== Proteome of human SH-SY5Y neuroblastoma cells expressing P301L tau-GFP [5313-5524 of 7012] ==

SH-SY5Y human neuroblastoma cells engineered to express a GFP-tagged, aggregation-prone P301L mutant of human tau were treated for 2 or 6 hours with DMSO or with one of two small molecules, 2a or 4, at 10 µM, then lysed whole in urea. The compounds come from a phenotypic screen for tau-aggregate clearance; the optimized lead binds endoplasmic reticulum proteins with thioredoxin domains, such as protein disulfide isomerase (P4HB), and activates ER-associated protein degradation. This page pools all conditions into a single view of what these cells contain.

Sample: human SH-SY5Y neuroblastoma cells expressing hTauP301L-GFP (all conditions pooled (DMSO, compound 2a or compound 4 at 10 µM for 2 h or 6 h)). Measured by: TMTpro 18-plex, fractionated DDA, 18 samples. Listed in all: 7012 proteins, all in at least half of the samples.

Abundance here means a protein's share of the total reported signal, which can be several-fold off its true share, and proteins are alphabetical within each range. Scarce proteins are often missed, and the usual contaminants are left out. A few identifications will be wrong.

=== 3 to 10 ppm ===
* ABCB10 (ATP-binding cassette sub-family B member 10, mitochondrial) [Q9NRK6]
* ABL1 (Tyrosine-protein kinase ABL1) [P00519]
* ACSF3 (Malonate--CoA ligase ACSF3, mitochondrial) [Q4G176]
* ACTR5 (Actin-related protein 5) [Q9H9F9]
* ADAM17 (Disintegrin and metalloproteinase domain-containing protein 17) [P78536]
* ADGRL3 (Adhesion G protein-coupled receptor L3) [Q9HAR2]
* AGPAT3 (1-acyl-sn-glycerol-3-phosphate acyltransferase gamma) [Q9NRZ7]
* AGTPBP1 (Cytosolic carboxypeptidase 1) [Q9UPW5]
* ALS2 (Alsin) [Q96Q42]
* AMMECR1L (AMMECR1-like protein) [Q6DCA0]
* ANKZF1 (tRNA endonuclease ANKZF1) [Q9H8Y5]
* APAF1 (Apoptotic protease-activating factor 1) [O14727]
* APIP (Methylthioribulose-1-phosphate dehydratase) [Q96GX9]
* ARHGAP12 (Rho GTPase-activating protein 12) [Q8IWW6]
* ARMC8 (Armadillo repeat-containing protein 8) [Q8IUR7]
* ATG13 (Autophagy-related protein 13) [O75143]
* ATG5 (Autophagy protein 5) [Q9H1Y0]
* ATP6AP1 (V-type proton ATPase subunit S1) [Q15904]
* BBLN (Bublin coiled-coil protein) [Q9BUW7]
* BBX (HMG box transcription factor BBX) [Q8WY36]
* BCL10 (B-cell lymphoma/leukemia 10) [O95999]
* BCORL1 (BCL-6 corepressor-like protein 1) [Q5H9F3]
* BECN1 (Beclin-1) [Q14457]
* BOD1 (Biorientation of chromosomes in cell division protein 1) [Q96IK1]
* BRMS1 (Breast cancer metastasis-suppressor 1) [Q9HCU9]
* BRWD1 (Bromodomain and WD repeat-containing protein 1) [Q9NSI6]
* BTBD1 (BTB/POZ domain-containing protein 1) [Q9H0C5]
* C15orf40 (UPF0235 protein C15orf40) [Q8WUR7]
* C9orf72 (Guanine nucleotide exchange factor C9orf72) [Q96LT7]
* CARMIL2 (Capping protein, Arp2/3 and myosin-I linker protein 2) [Q6F5E8]
* CCDC174 (Coiled-coil domain-containing protein 174) [Q6PII3]
* CCDC9B (Coiled-coil domain-containing protein 9B) [Q6ZUT6]
* CD320 (CD320 antigen) [Q9NPF0]
* CD46 (Membrane cofactor protein) [P15529]
* CDAN1 (Codanin-1) [Q8IWY9]
* CDC25C (M-phase inducer phosphatase 3) [P30307]
* CDK5RAP1 (Mitochondrial tRNA methylthiotransferase CDK5RAP1) [Q96SZ6]
* CDK8 (Cyclin-dependent kinase 8) [P49336]
* CHCHD1 (Small ribosomal subunit protein mS37) [Q96BP2]
* CHCHD6 (MICOS complex subunit MIC25) [Q9BRQ6]
* CIR1 (Corepressor interacting with RBPJ 1) [Q86X95]
* CLIP1 (CAP-Gly domain-containing linker protein 1) [P30622]
* COG6 (Conserved oligomeric Golgi complex subunit 6) [Q9Y2V7]
* COMMD4 (COMM domain-containing protein 4) [Q9H0A8]
* COQ6 (Ubiquinone biosynthesis monooxygenase COQ6, mitochondrial) [Q9Y2Z9]
* COQ7 (NADPH-dependent 3-demethoxyubiquinone 3-hydroxylase, mitochondrial) [Q99807]
* CRTC3 (CREB-regulated transcription coactivator 3) [Q6UUV7]
* CTH (Cystathionine gamma-lyase) [P32929]
* CTU2 (Cytoplasmic tRNA 2-thiolation protein 2) [Q2VPK5]
* CXorf38 (Uncharacterized protein CXorf38) [Q8TB03]
* D2HGDH (D-2-hydroxyglutarate dehydrogenase, mitochondrial) [Q8N465]
* DCP1B (mRNA-decapping enzyme 1B) [Q8IZD4]
* DENND4C (DENN domain-containing protein 4C) [Q5VZ89]
* DENND6A (Protein DENND6A) [Q8IWF6]
* DGCR8 (Microprocessor complex subunit DGCR8) [Q8WYQ5]
* DIAPH2 (Protein diaphanous homolog 2) [O60879]
* DIP2C (Disco-interacting protein 2 homolog C) [Q9Y2E4]
* DIXDC1 (Dixin) [Q155Q3]
* DNAAF2 (Protein kintoun) [Q9NVR5]
* DNAJB12 (DnaJ homolog subfamily B member 12) [Q9NXW2]
* DNAJB14 (DnaJ homolog subfamily B member 14) [Q8TBM8]
* DOCK3 (Dedicator of cytokinesis protein 3) [Q8IZD9]
* DOK1 (Docking protein 1) [Q99704]
* DTX3 (Probable E3 ubiquitin-protein ligase DTX3) [Q8N9I9]
* ERLEC1 (Endoplasmic reticulum lectin 1) [Q96DZ1]
* FAAP100 (Fanconi anemia core complex-associated protein 100) [Q0VG06]
* FAM20B (Glycosaminoglycan xylosylkinase) [O75063]
* FAM219A (Protein FAM219A) [Q8IW50]
* FARP1 (FERM, ARHGEF and pleckstrin domain-containing protein 1) [Q9Y4F1]
* FBXL19 (F-box/LRR-repeat protein 19) [Q6PCT2]
* FBXO41 (F-box only protein 41) [Q8TF61]
* FBXW9 (F-box/WD repeat-containing protein 9) [Q5XUX1]
* FKBPL (FK506-binding protein-like) [Q9UIM3]
* FRA10AC1 (Protein FRA10AC1) [Q70Z53]
* GAB1 (GRB2-associated-binding protein 1) [Q13480]
* GALK2 (N-acetylgalactosamine kinase) [Q01415]
* GCAT (2-amino-3-ketobutyrate coenzyme A ligase, mitochondrial) [O75600]
* GEMIN7 (Gem-associated protein 7) [Q9H840]
* GINS2 (DNA replication complex GINS protein PSF2) [Q9Y248]
* GOLGA5 (Golgin subfamily A member 5) [Q8TBA6]
* GOLGA6L9/GOLGA6L10/GOLGA6L4/… (Golgin subfamily A member 6-like protein 9) [A6NEM1]
* GOLM1 (Golgi membrane protein 1) [Q8NBJ4]
* GPATCH1 (G patch domain-containing protein 1) [Q9BRR8]
* GPR89A/GPR89B (Golgi pH regulator A) [B7ZAQ6]
* GRN (Progranulin) [P28799]
* GTPBP2 (GTP-binding protein 2) [Q9BX10]
* HACL1 (2-hydroxyacyl-CoA lyase 1) [Q9UJ83]
* HERC5 (E3 ISG15--protein ligase HERC5) [Q9UII4]
* HLCS (Biotin--protein ligase) [P50747]
* HMCES (Abasic site processing protein HMCES) [Q96FZ2]
* HPS6 (BLOC-2 complex member HPS6) [Q86YV9]
* HSCB (Iron-sulfur cluster co-chaperone protein HscB) [Q8IWL3]
* IFT56 (Intraflagellar transport protein 56) [A0AVF1]
* IGF2 (Insulin-like growth factor 2) [P01344]
* INTS5 (Integrator complex subunit 5) [Q6P9B9]
* INTS8 (Integrator complex subunit 8) [Q75QN2]
* JUP (Junction plakoglobin) [P14923]
* KANSL1 (KAT8 regulatory NSL complex subunit 1) [Q7Z3B3]
* KIF18B (Kinesin-like protein KIF18B) [Q86Y91]
* KLHL20 (Kelch-like protein 20) [Q9Y2M5]
* LGMN (Legumain) [Q99538]
* LIG4 (DNA ligase 4) [P49917]
* MAP3K20 (Mitogen-activated protein kinase kinase kinase 20) [Q9NYL2]
* MAPK10 (Mitogen-activated protein kinase 10) [P53779]
* MAPK9 (Mitogen-activated protein kinase 9) [P45984]
* MAPKAPK5 (MAP kinase-activated protein kinase 5) [Q8IW41]
* MCAM (Cell surface glycoprotein MUC18) [P43121]
* MCF2L (Guanine nucleotide exchange factor DBS) [O15068]
* MCM8 (DNA helicase MCM8) [Q9UJA3]
* MCRS1 (Microspherule protein 1) [Q96EZ8]
* MECR (Enoyl-[acyl-carrier-protein] reductase, mitochondrial) [Q9BV79]
* MED21 (Mediator of RNA polymerase II transcription subunit 21) [Q13503]
* MED25 (Mediator of RNA polymerase II transcription subunit 25) [Q71SY5]
* MED30 (Mediator of RNA polymerase II transcription subunit 30) [Q96HR3]
* MEX3B (RNA-binding protein MEX3B) [Q6ZN04]
* MLLT6 (Protein AF-17) [P55198]
* MMP16 (Matrix metalloproteinase-16) [P51512]
* MRTFB (Myocardin-related transcription factor B) [Q9ULH7]
* MSL1 (Male-specific lethal 1 homolog) [Q68DK7]
* MSX2/MSX1 (Homeobox protein MSX-2) [P35548]
* MT-ND1 (NADH-ubiquinone oxidoreductase chain 1) [P03886]
* MTERF4 (Transcription termination factor 4, mitochondrial) [Q7Z6M4]
* MVB12B (Multivesicular body subunit 12B) [Q9H7P6]
* MZT2B/MZT2A (Mitotic-spindle organizing protein 2B) [Q6NZ67]
* N4BP2 (NEDD4-binding protein 2) [Q86UW6]
* NADK2 (NAD kinase 2, mitochondrial) [Q4G0N4]
* NAF1 (H/ACA ribonucleoprotein complex non-core subunit NAF1) [Q96HR8]
* NDUFA6 (NADH dehydrogenase [ubiquinone] 1 alpha subcomplex subunit 6) [P56556]
* NEU1 (Sialidase-1) [Q99519]
* NISCH (Nischarin) [Q9Y2I1]
* NME6 (Nucleoside diphosphate kinase 6) [O75414]
* NPTN (Neuroplastin) [Q9Y639]
* NPTX2 (Neuronal pentraxin-2) [P47972]
* NSG1 (Neuronal vesicle trafficking-associated protein 1) [P42857]
* NUCB2 (Nucleobindin-2) [P80303]
* ORAI2 (Protein orai-2) [Q96SN7]
* PANX1 (Pannexin-1) [Q96RD7]
* PARL (Presenilin-associated rhomboid-like protein, mitochondrial) [Q9H300]
* PARVB (Beta-parvin) [Q9HBI1]
* PBX3 (Pre-B-cell leukemia transcription factor 3) [P40426]
* PCIF1 (mRNA (2'-O-methyladenosine-N(6)-)-methyltransferase) [Q9H4Z3]
* PHETA1 (Sesquipedalian-1) [Q8N4B1]
* PISD (Phosphatidylserine decarboxylase proenzyme, mitochondrial) [Q9UG56]
* PLCL2 (Inactive phospholipase C-like protein 2) [Q9UPR0]
* PLEKHH3 (Pleckstrin homology domain-containing family H member 3) [Q7Z736]
* POLR1H (DNA-directed RNA polymerase I subunit RPA12) [Q9P1U0]
* POLR3H (DNA-directed RNA polymerase III subunit RPC8) [Q9Y535]
* PROSER1 (Proline and serine-rich protein 1) [Q86XN7]
* PTOV1 (Prostate tumor-overexpressed gene 1 protein) [Q86YD1]
* PTPRS (Receptor-type tyrosine-protein phosphatase S) [Q13332]
* PTTG1/PTTG2 (Securin) [O95997]
* RABEPK (Rab9 effector protein with kelch motifs) [Q7Z6M1]
* RAD51AP1 (RAD51-associated protein 1) [Q96B01]
* RAD51C (DNA repair protein RAD51 homolog 3) [O43502]
* RAD9A (Cell cycle checkpoint control protein RAD9A) [Q99638]
* RALGPS2 (Ras-specific guanine nucleotide-releasing factor RalGPS2) [Q86X27]
* RFX3 (Transcription factor RFX3) [P48380]
* RIC8B (Chaperone Ric-8B) [Q9NVN3]
* RNF138 (E3 ubiquitin-protein ligase RNF138) [Q8WVD3]
* RPS6KA5 (Ribosomal protein S6 kinase alpha-5) [O75582]
* RUNDC3A (RUN domain-containing protein 3A) [Q59EK9]
* RXRB (Retinoic acid receptor RXR-beta) [P28702]
* SARAF (Store-operated calcium entry-associated regulatory factor) [Q96BY9]
* SAT2 (Thialysine N-epsilon-acetyltransferase) [Q96F10]
* SEPSECS (O-phosphoseryl-tRNA(Sec) selenium transferase) [Q9HD40]
* SGTB (Small glutamine-rich tetratricopeptide repeat-containing protein beta) [Q96EQ0]
* SHARPIN (Sharpin) [Q9H0F6]
* SIK3 (Serine/threonine-protein kinase SIK3) [Q9Y2K2]
* SIPA1 (Signal-induced proliferation-associated protein 1) [Q96FS4]
* SIRT2 (NAD-dependent protein deacetylase sirtuin-2) [Q8IXJ6]
* SKA1 (SKA complex subunit 1) [Q96BD8]
* SLC20A1 (Sodium-dependent phosphate transporter 1) [Q8WUM9]
* SMG6 (Telomerase-binding protein EST1A) [Q86US8]
* SMIM13 (Small integral membrane protein 13) [P0DJ93]
* SMTN (Smoothelin) [P53814]
* SMYD2 (N-lysine methyltransferase SMYD2) [Q9NRG4]
* SNAP47 (Synaptosomal-associated protein 47) [Q5SQN1]
* SORBS3 (Vinexin) [O60504]
* SPRYD4 (SPRY domain-containing protein 4) [Q8WW59]
* SYK (Tyrosine-protein kinase SYK) [P43405]
* SYN2 (Synapsin-2) [Q92777]
* SYVN1 (E3 ubiquitin-protein ligase synoviolin) [Q86TM6]
* TAF1C (TATA box-binding protein-associated factor RNA polymerase I subunit C) [Q15572]
* TAF3 (Transcription initiation factor TFIID subunit 3) [Q5VWG9]
* TANGO6 (Transport and Golgi organization protein 6 homolog) [Q9C0B7]
* TAX1BP3 (Tax1-binding protein 3) [O14907]
* TCEAL1 (Transcription elongation factor A protein-like 1) [Q15170]
* TEPSIN (AP-4 complex accessory subunit Tepsin) [Q96N21]
* TFAP4 (Transcription factor AP-4) [Q01664]
* TIMM17B (Mitochondrial import inner membrane translocase subunit Tim17-B) [O60830]
* TIMP2 (Metalloproteinase inhibitor 2) [P16035]
* TMEM179 (Transmembrane protein 179) [Q6ZVK1]
* TNRC6B (Trinucleotide repeat-containing gene 6B protein) [Q9UPQ9]
* TRADD (Tumor necrosis factor receptor type 1-associated DEATH domain protein) [Q15628]
* TRAPPC14 (Trafficking protein particle complex subunit 14) [Q8WVR3]
* TRAPPC6B (Trafficking protein particle complex subunit 6B) [Q86SZ2]
* TRIM3 (Tripartite motif-containing protein 3) [O75382]
* TRIOBP (TRIO and F-actin-binding protein) [Q9H2D6]
* TTC9B (Tetratricopeptide repeat protein 9B) [Q8N6N2]
* TTF2 (Transcription termination factor 2) [Q9UNY4]
* UACA (Uveal autoantigen with coiled-coil domains and ankyrin repeats) [Q9BZF9]
* UBE2F (NEDD8-conjugating enzyme UBE2F) [Q969M7]
* UBR3 (E3 ubiquitin-protein ligase UBR3) [Q6ZT12]
* UNC13B (Protein unc-13 homolog B) [O14795]
* USP28 (Ubiquitin carboxyl-terminal hydrolase 28) [Q96RU2]
* USP46/USP12 (Ubiquitin carboxyl-terminal hydrolase 46) [P62068]
* VEZT (Vezatin) [Q9HBM0]
* VPS26C (Vacuolar protein sorting-associated protein 26C) [O14972]
* WDR45 (WD repeat domain phosphoinositide-interacting protein 4) [Q9Y484]
* ZCCHC9 (Zinc finger CCHC domain-containing protein 9) [Q8N567]
* ZNF839 (Zinc finger protein 839) [A8K0R7]
* ZNHIT3 (Zinc finger HIT domain-containing protein 3) [Q15649]